Title: Rattus norvegicus Gigyf2 – GRB10 interacting GYF protein 2

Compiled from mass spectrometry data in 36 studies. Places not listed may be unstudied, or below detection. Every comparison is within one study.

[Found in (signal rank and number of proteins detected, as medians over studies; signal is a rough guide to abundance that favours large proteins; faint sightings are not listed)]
  submandibular gland — rank 1500 of 4700 (1 study)
  oligodendrocyte precursor cells — rank 1500 of 3400 (1 study)
  bone marrow mesenchymal stromal cells — rank 2400 of 7300 (1 study)
  liver — rank 2000 of 5200 (2 studies, 530 to 3500)
  prostate — rank 1800 of 3900 (1 study)
  INS-1E cells — rank 3000 of 10000 (1 study)
  cardiomyocytes — rank 2100 of 4700 (2 studies, 1800 to 2400)
  R28 cells — rank 2000 of 4200 (1 study)
  cultured neuronal cells — rank 2500 of 6300 (1 study)
  atrial cardiomyocytes — rank 2100 of 4400 (1 study)
  RCS cells — rank 2000 of 3400 (1 study)
  astrocytes — rank 2100 of 3700 (1 study)
  kidney — rank 3100 of 7300 (3 studies, 2700 to 4100)
  heart left ventricle — rank 2100 of 3300 (1 study)
  testis — rank 2800 of 5600 (1 study)
  spermatocytes — rank 2500 of 4300 (1 study)
  spermatids — rank 2500 of 4200 (1 study)
  NR8383 cells — rank 3000 of 6000 (1 study)
  hippocampus — rank 3500 of 8000 (3 studies, 1500 to 4700)
  Sertoli cells — rank 2600 of 4400 (1 study)
  spinal cord — rank 3300 of 7100 (1 study)
  lung — rank 3500 of 7600 (2 studies, 3100 to 3800)
  INS-1 cells — rank 2800 of 5000 (1 study)
  medial amygdala — rank 2800 of 4500 (1 study)
  neurointermediate lobe of pituitary — rank 3600 of 7400 (2 studies, 2600 to 4600)
  cerebellum molecular layer — rank 3300 of 5100 (1 study)
  frontal cortex — rank 3500 of 5800 (2 studies, 3400 to 3700)
  kidney tubules — rank 3600 of 5900 (1 study)
  heart — rank 4000 of 6500 (2 studies, 3900 to 4100)

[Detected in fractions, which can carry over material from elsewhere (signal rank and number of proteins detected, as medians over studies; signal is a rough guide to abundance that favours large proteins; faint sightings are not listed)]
  INS-1E cells, membranes — rank 1900 of 9300 (1 study)
  INS-1E cells, nucleus — rank 2100 of 9300 (1 study)

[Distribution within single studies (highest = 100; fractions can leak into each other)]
  fractions of INS-1E cells: nucleus 100, membranes 92, whole 53, cytoplasm 22

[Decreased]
  angiotumoroid (tumor cells plus microvascular fragments) vs microvascular fragment spheroid — angiotumoroids of primary rat breast tumor cells co-cultured with adipose-derived microvascular fragments in low-attachment culture vs spheroids of rat adipose-derived microvascular fragments grown in low-attachment culture — 1.7× (n=4)

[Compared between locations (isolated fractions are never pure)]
  cytoplasm vs total lysate — Rattus norvegicus INS-1E cells — 3.6× lower (n=3)
  nucleus vs total lysate — Rattus norvegicus INS-1E cells — 1.7× higher (n=3)

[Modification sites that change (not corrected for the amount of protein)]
  S237 phosphorylation (A0A096MKC0): myocardial hypertrophy and fibrosis model vs control — rat cardiac cells in an in vitro model of myocardial hypertrophy and fibrosis — 2.1× higher (n=3)
  S26 phosphorylation (A0A096MKC0): DNP vs untreated — differentiated rat L6 myotubes — 4.4× lower (n=4)
  S26 phosphorylation (A0A096MKC0): aripiprazole vs untreated — differentiated rat L6 myotubes — 5× lower (n=4)
  S26 phosphorylation (A0A096MKC0): hyperosmotic stress vs untreated — differentiated rat L6 myotubes — 2.1× higher (n=3)
  S30 phosphorylation (A0A096MKC0): DNP vs untreated — differentiated rat L6 myotubes — 4.3× lower (n=4)
  S30 phosphorylation (A0A096MKC0): aripiprazole vs untreated — differentiated rat L6 myotubes — 2.3× lower (n=4)
  S30 phosphorylation (A0A096MKC0): thapsigargin vs untreated — differentiated rat L6 myotubes — 3.2× lower (n=4)
  S30 phosphorylation (A0A096MKC0): hyperosmotic stress vs untreated — differentiated rat L6 myotubes — 2× higher (n=3)
  S523 phosphorylation (A0A096MJI4): thapsigargin vs untreated — differentiated rat L6 myotubes — 2.3× higher (n=4)